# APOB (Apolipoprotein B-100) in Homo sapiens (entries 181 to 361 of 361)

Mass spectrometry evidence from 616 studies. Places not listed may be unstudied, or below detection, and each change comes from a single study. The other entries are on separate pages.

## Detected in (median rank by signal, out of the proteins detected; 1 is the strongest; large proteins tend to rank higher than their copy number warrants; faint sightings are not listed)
• epidermis [rank 1200 of 2600 (1 study)]
• feces (microbial community with Homo sapiens) [rank 910 of 1600 (1 study)]
• reticulocytes [rank 790 of 1200 (1 study)]
• dental plaque (microbial community with Homo sapiens) [rank 1200 of 2500 (1 study)]
• amnion [rank 1100 of 2100 (1 study)]
• peripheral blood mononuclear cells [rank 1900 of 6300 (3 studies, 77 to 2700)]
• pancreas [rank 1700 of 4500 (5 studies, 760 to 3100)]
• type 1 skeletal muscle fibers [rank 1100 of 1900 (1 study)]
• CA1 region of hippocampus [rank 1800 of 5300 (1 study)]
• jejunal mucosa [rank 2000 of 6400 (1 study)]
• jejunal enterocytes [rank 2000 of 6200 (1 study)]
• skin tumor [rank 2100 of 6500 (1 study)]
• frontal cortex [rank 2000 of 5500 (2 studies)]
• HPAF-II cells [rank 1200 of 1900 (1 study)]
• HepaRG cells [rank 1400 of 2200 (1 study)]
• peripheral blood leukemia cells [rank 2200 of 5600 (3 studies, 2000 to 3000)]
• cerebral cortex [rank 2300 of 5600 (3 studies, 650 to 2400)]
• brainstem [rank 1900 of 4000 (1 study)]
• olfactory bulb [rank 1800 of 3300 (1 study)]
• CD34+ bone marrow cells [rank 2000 of 4100 (1 study)]
• ovary [rank 1900 of 3600 (2 studies, 960 to 2800)]
• cerebellum [rank 1900 of 3500 (2 studies, 1400 to 2400)]
• AML cells [rank 2500 of 6000 (1 study)]
• melanoma tumor [rank 1800 of 2700 (1 study)]
• hippocampus [rank 2500 of 5300 (1 study)]
• colon goblet cells [rank 2900 of 6800 (1 study)]
• neutrophils [rank 2500 of 5000 (1 study)]
• peripheral blood AML blasts [rank 2600 of 5500 (1 study)]
• premotor cortex [rank 2100 of 3700 (1 study)]
• perirhinal cortex [rank 2500 of 4900 (1 study)]
• dorsolateral prefrontal cortex [rank 1900 of 2800 (1 study)]
• AML blasts [rank 2700 of 5000 (1 study)]
• Merkel cell carcinoma xenograft tumor (Homo sapiens with Mus musculus) [rank 3900 of 11000 (1 study)]
• heart [rank 2500 of 4300 (2 studies, 2300 to 2700)]
• temporal cortex [rank 2600 of 4800 (2 studies, 2500 to 2700)]
• entorhinal cortex [rank 2700 of 4800 (1 study)]
• substantia nigra [rank 2800 of 5000 (2 studies, 2100 to 3400)]
• prostate [rank 2800 of 4700 (2 studies, 880 to 4700)]
• liver sinusoidal endothelial cells [rank 3500 of 6800 (1 study)]
• interventricular septum [rank 3200 of 5400 (1 study)]
• T cells [rank 3500 of 5100 (1 study)]
• mesenchymal stem cells [rank 4400 of 7500 (1 study)]

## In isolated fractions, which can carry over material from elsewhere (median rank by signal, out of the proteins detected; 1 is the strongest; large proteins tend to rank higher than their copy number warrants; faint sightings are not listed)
• carotid atherosclerotic plaque, extracellular vesicles [rank 2 of 980 (2 studies, 1 to 2)]
• blood plasma, depleted of abundant proteins (Homo sapiens with Salmonella enterica) [rank 1 of 350 (1 study)]
• blood plasma, extracellular vesicles (Homo sapiens with Leishmania infantum) [rank 1 of 300 (1 study)]
• blood plasma, extracellular vesicles (Mus musculus with Homo sapiens with Plasmodium vivax) [rank 1 of 250 (1 study)]
• aortic valve, extracellular vesicles [rank 2 of 900 (1 study)]
• blood plasma, extracellular vesicles (Homo sapiens with Mycobacterium tuberculosis) [rank 1 of 140 (1 study)]
• blood serum, IgA1 immune complex fraction [rank 1 of 45 (1 study)]
• blood serum, polymeric IgA1 fraction [rank 1 of 36 (1 study)]
• blood plasma, HDL [rank 3 of 200 (1 study)]
• hemodialysis filter membrane eluate, eluate [rank 7 of 1000 (1 study)]
• skin, cellular extract [rank 10 of 1500 (1 study)]
• blood, depleted of abundant proteins [rank 8 of 710 (1 study)]
• leukocyte- and platelet-rich fibrin, culture medium [rank 9 of 900 (1 study)]
• blood serum, depleted of abundant proteins [rank 8 of 440 (19 studies, middle half 4 to 15)]
• blood serum, pH 11 aqueous phase fraction [rank 8 of 180 (1 study)]
• blood serum, extracellular vesicles [rank 17 of 580 (2 studies, 12 to 22)]
• blood plasma, depleted of abundant proteins [rank 18 of 480 (38 studies, middle half 5 to 25)]
• amniotic fluid, extracellular vesicles [rank 53 of 3400 (3 studies, 39 to 240)]
• blood plasma, extracellular vesicles [rank 25 of 650 (17 studies, middle half 7 to 52)]
• blood serum, extracellular vesicles (Homo sapiens with Mycobacterium tuberculosis) [rank 21 of 390 (1 study)]
• platelets, secretome [rank 49 of 1900 (1 study)]
• appendix, lysosome-enriched fraction [rank 54 of 2100 (1 study)]
• wound fluid, peptide fraction (<30 kDa filtrate) [rank 34 of 840 (1 study)]
• ascites, depleted of abundant proteins [rank 24 of 420 (1 study)]
• kidney machine perfusate, depleted of abundant proteins [rank 30 of 600 (1 study)]
• blood serum, pH 7 aqueous phase fraction [rank 17 of 170 (1 study)]
• ascites, extracellular vesicles [rank 54 of 1600 (2 studies, 13 to 95)]
• dermis, salt-extractable matrix [rank 35 of 640 (1 study)]
• pericardial fluid, depleted of abundant proteins [rank 27 of 380 (1 study)]
• atherosclerotic plaque, culture medium [rank 32 of 470 (1 study)]
• aortic valve, core matrisome extract [rank 42 of 740 (1 study)]
• cerebral cortex, microvessels [rank 130 of 6100 (1 study)]
• ascites, soluble fraction [rank 32 of 380 (1 study)]
• breast adipose tissue, extracellular vesicles [rank 84 of 2300 (1 study)]
• synovial fluid, depleted of abundant proteins [rank 33 of 350 (1 study)]
• saliva, extracellular vesicles [rank 56 of 900 (2 studies, 50 to 62)]
• blood serum, pH 3 detergent phase fraction [rank 22 of 140 (1 study)]
• liver, microsomes [rank 120 of 3800 (1 study)]
• HepG2 cells, culture medium [rank 68 of 1100 (1 study)]
• milk, extracellular vesicles [rank 26 of 140 (1 study)]
• cord blood plasma, depleted of abundant proteins [rank 26 of 140 (1 study)]
• blood serum, pH 3 aqueous phase fraction [rank 28 of 130 (1 study)]
• skin, amyloid fibril extract [rank 110 of 1900 (1 study)]
• liver, low-speed pellet [rank 160 of 3600 (1 study)]
• placenta, extracellular matrix [rank 87 of 1100 (1 study)]
• cerebrospinal fluid, extracellular vesicles [rank 98 of 1300 (1 study)]
• blood serum, pH 11 detergent phase fraction [rank 35 of 160 (1 study)]
• blood plasma, bead-enriched proteins [rank 44 of 240 (1 study)]
• platelet-rich fibrin bioink secretome, secretome [rank 38 of 130 (1 study)]
• breast milk, milk serum [rank 48 of 200 (1 study)]
• bronchoalveolar lavage fluid, depleted of abundant proteins [rank 150 of 1700 (1 study)]
• blood plasma, perchloric acid-soluble fraction [rank 99 of 660 (1 study)]
• salivary pellicle, 3-min pellicle [rank 85 of 350 (1 study)]
• cerebrospinal fluid, bead-enriched fraction [rank 180 of 1500 (1 study)]
• cerebrospinal fluid, depleted of abundant proteins [rank 140 of 750 (3 studies, 69 to 160)]
• plasma cells, cell surface [rank 330 of 3500 (1 study)]
• salivary pellicle, pellicle [rank 120 of 430 (1 study)]
• skin, soluble ECM extract [rank 160 of 700 (1 study)]
• omentum, extracellular matrix [rank 170 of 730 (1 study)]
• aqueous humor, depleted of abundant proteins [rank 150 of 530 (1 study)]
• platelets, extracellular vesicles [rank 200 of 810 (1 study)]
• primary hepatocytes, culture medium [rank 230 of 870 (1 study)]
• lung, soluble fraction [rank 410 of 2300 (1 study)]
• aorta, heparin cation exchange peak [rank 410 of 1900 (1 study)]
• urine, extracellular vesicles [rank 390 of 1700 (2 studies, 150 to 630)]
• aorta, anion exchange late peak [rank 390 of 1700 (1 study)]
• aorta, whole extract [rank 350 of 1200 (1 study)]
• white matter, extracellular vesicles [rank 610 of 3500 (1 study)]
• spinal cord, synaptoneurosomes [rank 780 of 5500 (1 study)]
• brain microvessels, microvessels [rank 470 of 1600 (1 study)]
• angular gyrus, sarkosyl-insoluble fraction [rank 1300 of 7500 (1 study)]

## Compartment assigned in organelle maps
• cytoplasm [MRC-5 cells, fibroblasts]

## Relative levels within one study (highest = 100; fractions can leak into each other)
• hepatocytes 100, hepatic stellate cells 11, Kupffer cells 9, liver sinusoidal endothelial cells 1
• cerebellar cortex 100, dorsal subventricular zone 50
• stromal vascular fraction 100, white adipose tissue 58, adipocytes 12
• blood plasma 100, dermal interstitial fluid 27, red blood cells 1
• terminal ileum 100, distal colon 42
• fractions of aorta: whole extract 100, anion exchange late peak 42, anion exchange early peak 12

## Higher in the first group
• myelomeningocele vs healthy fetuses, in amniotic fluid supernatant from human fetal pregnancies: 5.9-fold (n=18)
• 0.1% blood spike-in vs no blood, in cerebrospinal fluid from human donors: 6.9-fold (n=4)
• 1% blood spike-in vs no blood, in cerebrospinal fluid from human donors: 44-fold (n=4)
• subarachnoid hemorrhage vs control, in cerebrospinal fluid from human patients: 3.9-fold (n=4)
• dense deposit disease vs C3 glomerulonephritis, in laser-microdissected glomeruli from formalin-fixed kidney biopsies of people: 5.1-fold (n=12)
• serum-free substitute vs fetal bovine serum at seeding, 1 week culture, in 3D spheroids of primary human hepatocytes: 2.2-fold (n=4)
• serum-free substitute vs fetal bovine serum at seeding, 2 weeks culture, in 3D spheroids of primary human hepatocytes: 1.9-fold (n=4)
• serum-free substitute vs fetal bovine serum at seeding, 3 weeks culture, in 3D spheroids of primary human hepatocytes: 2-fold (n=4)
• aneurysm tissue without thrombus vs control aorta, in infrarenal abdominal aorta tissue from human adults: 5.1-fold (n=5)
• basal-out suspension culture vs Matrigel culture, both in differentiation medium for 6 days, in human jejunal enteroids derived from adult stem cells: 3.7-fold (n=4)
• apical-out suspension culture vs Matrigel culture, both in differentiation medium for 6 days, in human jejunal enteroids derived from adult stem cells: 6.8-fold (n=4)
• severe alcohol-related hepatitis vs alcohol-related cirrhosis, in RIPA-insoluble protein fraction of human liver tissue: 2-fold (n=11)
• pancreatic ductal adenocarcinoma vs normal, in formalin-fixed paraffin-embedded pancreas tissue from people: 6.2-fold (n=9)
• HFrEF with right ventricular dysfunction vs non-failing donor hearts, in right ventricular myocardium of human hearts: 2.4-fold (n=10)
• 2 days after wounding vs 1 day after wounding, in full-thickness skin biopsies from leg wounds of healthy older adults: 1.9-fold (n=14)
• 7 days after wounding vs 1 day after wounding, in full-thickness skin biopsies from leg wounds of healthy older adults: 2-fold (n=14)
• CKD stage 5 vs healthy controls, in urine of adult people: 44-fold (n=6)
• CKD stage 5 vs CKD stage 1, in urine of adult people: 29-fold (n=9)
• recipients 4 weeks after transplantation vs donors before transplantation, in urine of people in living kidney transplantation: 8.2-fold (n=23)
• reconditioning with whole blood vs decellularized, in tissue-engineered human veins: 5.1-fold (n=15)

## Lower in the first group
• adrenocortical tumour vs normal adrenal tissue, in adrenal gland tissue from children: 3.8-fold (n=32)
• about 26 weeks vs about 20 weeks of gestation, in albumin-depleted amniotic fluid from pregnant women: 3.2-fold (n=7)
• term vs second trimester gestation, in extracellular vesicles isolated from human amniotic fluid: 7.7-fold (n=6)
• anti-tuberculosis treated pulmonary TB vs untreated pulmonary TB, in size-exclusion-isolated exosomes from blood plasma of adult humans: 4.4-fold (n=3)
• 7 days storage vs immediate processing, citrate tube, in large extracellular vesicles isolated from blood plasma of healthy adults: 8-fold (n=3)
• triple-negative breast tumor vs matched adjacent non-tumor tissue, in surgically resected breast tissue from patients with triple-negative breast cancer: 2.9-fold (n=9)
• development group (neonates and infants) vs children and adults, in brain microvessels isolated from post-mortem human cortex: 4.9-fold (n=10)
• primary colorectal cancer tumour vs normal colon tissue, in formalin-fixed paraffin-embedded tissue from colorectal cancer patients: 2.1-fold (n=16)
• colorectal cancer tumor vs adjacent normal tissue, in colon tissue from colorectal cancer patients: 1.5-fold (n=45)
• Barrett's esophagus vs normal esophagus, in esophageal biopsies from humans: 2.8-fold (n=5)
• lymphocyte-rich hepatocellular carcinoma vs adjacent normal tissue, in formalin-fixed paraffin-embedded liver tissue from patients with hepatocellular carcinoma: 1.6-fold (n=13)
• severe alcohol-related hepatitis vs healthy liver, in RIPA-soluble protein fraction of human liver tissue: 2.3-fold (n=11)
• alcohol-related cirrhosis vs healthy liver, in RIPA-soluble protein fraction of human liver tissue: 1.9-fold (n=11)
• lung adenocarcinoma vs matched adjacent normal lung, in surgically resected lung tissue from lung adenocarcinoma patients: 4-fold (n=22)
• lung tumor vs normal tumor-adjacent tissue, in lung tissue of non-small cell lung cancer patients: 2.1-fold (n=25)
• formalin-fixed paraffin-embedded vs fresh frozen preservation, in WHO grade I meningioma tumour tissue from patients: 1.8-fold (n=8)
• osteoblastic vs osteolytic prostate cancer bone metastasis, in decalcified lumbar vertebral cancellous bone from human cadavers: 1.8-fold (n=14)

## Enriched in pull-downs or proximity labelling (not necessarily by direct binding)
• OxPAPC liposome pull-down vs PAPC liposome pull-down, urea eluate, in streptavidin-bead pull-downs from pooled human blood plasma: 4.7-fold (n=3)
• nanoparticle set A enrichment vs no nanoparticles, in human cerebrospinal fluid peptides in the flow-through of mixed-mode anion exchange glycopeptide enrichment: 7.6-fold (n=2)
• probe-labelled vs no-probe control, in normal tumor-adjacent tissue, in normal tumor-adjacent lung tissue of non-small cell lung cancer patients: 9.7-fold (n=10)

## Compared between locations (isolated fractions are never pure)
• primary adipocytes vs stromal vascular fraction, in Homo sapiens: 7.8-fold lower (n=7)
• anion exchange late peak vs protein extract, in guanidine-HCl extracts of thoracic aortic aneurysm tissue from patients: 2.3-fold lower (n=3)
• anion exchange early peak vs protein extract, in guanidine-HCl extracts of thoracic aortic aneurysm tissue from patients: 7.5-fold lower (n=3)
• anion exchange late peak vs early peak, in guanidine-HCl extracts of thoracic aortic aneurysm tissue from patients: 3-fold higher (n=3)
• extracellular vesicles vs neat plasma, in Homo sapiens blood plasma: 23-fold lower (n=2, technical repeats)
• IgA1 immune complex fraction vs monomeric IgA1 fraction, in Homo sapiens blood serum: 560-fold higher (n=11)
• polymeric IgA1 fraction vs monomeric IgA1 fraction, in Homo sapiens blood serum: 270-fold higher (n=9)
• density fraction 7 (mitochondria-enriched EVs) vs fraction 4 (endo-lysosomal-enriched EVs), in extracellular vesicles isolated by density gradient from postmortem brain tissue of individuals with Alzheimer's disease: 1.6-fold lower (n=8)
• density fraction 8 vs fraction 1, in extracellular vesicles isolated by density gradient from postmortem brain tissue of individuals with Alzheimer's disease: 2.5-fold lower (n=5)
• isolated cerebral vessels vs bulk cortical tissue, in cortical brain tissue of healthy adult humans: 3.2-fold higher (n=4)
• extracellular vesicles vs input CSF, in Homo sapiens cerebrospinal fluid: 12-fold higher (n=2, technical repeats)
• cerebrospinal fluid vs blood plasma, medulloblastoma patients, in Homo sapiens extracellular vesicles: 10-fold lower (n=3)
• cultured fibroblasts vs cultured keratinocytes, in Homo sapiens: 5.1-fold higher (n=5)
• dermal interstitial fluid vs blood plasma, in Homo sapiens: 2.5-fold lower (n=5)
• fibroblastic foci vs IPF alveoli, in laser-capture microdissected formalin-fixed lung tissue from humans: 12-fold higher (n=12)
• hepatic stellate cells vs hepatocytes, in Homo sapiens: 8.1-fold lower (n=3)
• liver sinusoidal endothelial cells vs hepatocytes, in Homo sapiens: 120-fold lower (n=3)
• stroma vs tumor epithelium, in Homo sapiens: 7.4-fold higher (n=15)
• red blood cells vs dermal interstitial fluid, in Homo sapiens: 100-fold lower (n=5)
• skull vs pelvis, in Homo sapiens: 1.8-fold higher (n=15)
• subacromial bursa vs supraspinatus tendon, in Homo sapiens: 2-fold lower (n=7)